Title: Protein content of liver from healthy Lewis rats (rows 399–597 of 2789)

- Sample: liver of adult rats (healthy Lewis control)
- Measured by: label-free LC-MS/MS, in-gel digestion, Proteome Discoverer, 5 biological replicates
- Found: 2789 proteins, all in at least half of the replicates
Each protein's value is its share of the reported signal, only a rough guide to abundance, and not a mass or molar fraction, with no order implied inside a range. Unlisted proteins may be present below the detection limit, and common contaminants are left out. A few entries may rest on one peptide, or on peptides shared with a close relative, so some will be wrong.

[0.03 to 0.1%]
- Aass
- Actr3
- Adh5
- Atp2a2
- Bhmt2
- RT1.A1(f), partial (CAA68093.1)
- Complement inhibitory factor H (CAC67513.1)
- Cand1
- Cct2
- Dmgdh
- glutathione synthetase, isoform CRA_c (EDL85910.1)
- rCG52521, isoform CRA_a (EDL88181.1)
- rCG42655, isoform CRA_b (EDL89605.1)
- leucine-rich PPR-motif containing, isoform CRA_b (EDM02690.1)
- rCG54023, isoform CRA_a (EDM08063.1)
- Eif5a
- F2
- Fabp7
- Fgg
- Ftl1
- Gdi2
- Glyctk
- Hsd17b11
- Hsph1
- Lactb2
- Lrrc59
- Maoa
- Nherf1
- Mitochondrial amidoxime-reducing component 1 (NP_001094281.1)
- T-complex protein 1 subunit theta (NP_001099367.2)
- T-complex protein 1 subunit eta (NP_001100073.1)
- Nicotinamide N-methyltransferase (NP_001100289.1)
- Glutaryl-CoA dehydrogenase, mitochondrial (NP_001102366.1)
- Haloacid dehalogenase-like hydrolase domain-containing protein 3 (NP_001102981.1)
- serine protease inhibitor A3K precursor (NP_036789.2)
- Proteasome subunit beta type-4 (NP_113817.2)
- Orm1
- Major urinary protein (P02761)
- T-kininogen 2 (P08932)
- Pdhb
- Pdia5
- Rpl13
- Rpl5
- Rps3a
- Sccpdh
- Septin9
- Tcp1
- Trap1
- Tuba4a
- Ugt2b15
- Vdac3
- putative 2-oxo-4-hydroxy-4-carboxy-5-ureidoimidazoline decarboxylase (XP_001068703.1)
- LOW QUALITY PROTEIN: putative hydroxypyruvate isomerase isoform X1 (XP_002726630.1)
- 40S ribosomal protein S14 isoform X1 (XP_003750078.4)
- filamin-A isoform X1 (XP_006229631.1)
- threonine--tRNA ligase, cytoplasmic isoform X1 (XP_006232130.1)
- kynurenine 3-monooxygenase isoform X1 (XP_006250387.1)
- MICOS complex subunit MIC60 isoform X5 (XP_008761203.1)
- branched-chain-amino-acid aminotransferase, cytosolic isoform X1 (XP_008761592.1)
- coagulation factor XIII B chain isoform X1 (XP_008767769.1)
- poly(rC)-binding protein 1 (XP_008774006.1)
- LOW QUALITY PROTEIN: 60S ribosomal protein L7a-like (XP_017445683.1)

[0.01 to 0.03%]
- ribosomal protein L9 (AAH60589.1)
- Ribosomal protein L4 (AAH63811.1)
- Rps16 protein, partial (AAH64030.1)
- Arylacetamide deacetylase (esterase) (AAH88143.1)
- Coatomer protein complex, subunit beta 2 (beta prime) (AAH88397.1)
- CopA protein (AAI69090.1)
- Acad9
- Acss3
- Adhfe1
- Afm
- Agxt2
- Aldoc
- Arcn1
- Atic
- Atp1a2
- B2m
- Gm2 activator protein (BAC24018.1)
- Cap1
- Cast
- Cct5
- Ces2a
- Clu
- Cmpk1
- Cpt1a
- Cyp1a2
- Cyp2a1
- Cyp2c23
- Dcxr
- Ddah1
- Ddx39b
- Echdc3
- Eci2
- rCG20808, isoform CRA_b (EDL81715.1)
- rCG42490, isoform CRA_b (EDL84848.1)
- phosphoenolpyruvate carboxykinase 1, isoform CRA_d (EDL85120.1)
- hexokinase 1, isoform CRA_a (EDL92980.1)
- rCG32122, isoform CRA_a (EDL96398.1)
- rCG60731, isoform CRA_a (EDL97176.1)
- EDL98822.1
- WD repeat protein 1 (EDL99993.1)
- rCG62292, isoform CRA_b (EDM03216.1)
- asialoglycoprotein receptor 1, isoform CRA_d (EDM04974.1)
- solute carrier family 25 (mitochondrial carrier (EDM05029.1)
- EDM05299.1
- rCG44400, isoform CRA_b (EDM10061.1)
- Eef1b2
- Esd
- Fahd1
- Fth1
- Gcsh
- Gfap
- Gk
- Gls2
- Gstm7
- Gstt2
- Hint1
- Hsd17b13
- Hsd3b5
- Hspa4
- Lamp1
- Lasp1
- Lcn2
- Lonp1
- Manf
- Map6
- Mccc1
- Ncl
- Ndufa10
- Ndufa9
- Nme2
- endoplasmic reticulum resident protein 44 precursor (NP_001008318.1)
- PCTP-like protein (NP_001013087.1)
- Ribosomal protein S8-like (NP_001013950.2)
- T-complex protein 1 subunit zeta (NP_001028856.1)
- ER membrane protein complex subunit 4 (NP_001099965.1)
- Probable ATP-dependent RNA helicase DDX58 (NP_001100115.1)
- NADH dehydrogenase [ubiquinone] 1 alpha subcomplex subunit 12 (NP_001100251.2)
- glucosidase 2 subunit beta precursor (NP_001100276.1)
- Serine beta-lactamase-like protein LACTB, mitochondrial (NP_001100303.1)
- Receptor-interacting serine/threonine-protein kinase 4 (NP_001100573.1)
- NADH dehydrogenase [ubiquinone] 1 beta subcomplex subunit 10 (NP_001102913.1)
- kynurenine formamidase (NP_001104836.1)
- ATP-binding cassette, subfamily G (WHITE), member 3 (NP_001121783.1)
- Glycerol-3-phosphate dehydrogenase 1-like protein (NP_001178814.1)
- Cytochrome c-1 (NP_001264123.1)
- 40S ribosomal protein S5 isoform 1 (NP_001264172.1)
- ATP-binding cassette sub-family A member 8-A (NP_001268753.1)
- AP-1 complex subunit beta-1 (NP_001295227.1)
- complement factor B precursor (NP_997631.2)
- Nsdhl
- ES1 protein homolog, mitochondrial (P56571)
- Pabpc1
- Pdha1
- Plg
- Pon3
- Prdx3
- Psma1
- Psma4
- Psmb2
- Psme2
- Rbp4
- Reep6
- Rnh1
- Rpl12
- Rpl6
- Rplp1
- S100a8
- Serping1
- Sh3glb2
- Slc25a1
- Synj1
- Tecr
- Tmed9
- Tmt1b
- Ube2n
- Uqcrfs1
- Vdac2
- NADH dehydrogenase [ubiquinone] iron-sulfur protein 6, mitochondrial (XP_001053017.1)
- uncharacterized protein C5orf49 homolog (XP_001063171.2)
- heterogeneous nuclear ribonucleoprotein A/B isoform X1 (XP_003750865.1)
- histone H3.3-like (XP_003754356.1)
- DNA damage-binding protein 1 isoform X1 (XP_006231133.1)
- adipocyte plasma membrane-associated protein isoform X1 (XP_006235277.1)
- bifunctional UDP-N-acetylglucosamine 2-epimerase/N-acetylmannosamine kinase isoform X1 (XP_006238068.1)
- spectrin beta chain, erythrocytic isoform X1 (XP_006240306.1)
- small glutamine-rich tetratricopeptide repeat-containing protein alpha isoform X1 (XP_006241060.1)
- cleavage and polyadenylation specificity factor subunit 1 isoform X1 (XP_006241915.1)
- aspartyl aminopeptidase isoform X1 (XP_006245246.1)
- heterogeneous nuclear ribonucleoprotein U isoform X1 (XP_006250373.1)
- peroxisomal acyl-coenzyme A oxidase 2 isoform X1 (XP_006251805.1)
- dihydropyrimidinase-related protein 2 isoform X1 (XP_006252159.1)
- LOW QUALITY PROTEIN: transcriptional activator protein Pur-alpha (XP_006254682.1)
- deoxyguanosine kinase, mitochondrial isoform X1 (XP_008761278.1)
- prolow-density lipoprotein receptor-related protein 1 isoform X1 (XP_008763615.1)
- von Willebrand factor A domain-containing protein 8 isoform X1 (XP_008769143.2)
- ankyrin-1 isoform X1 (XP_008769578.2)
- Ywhag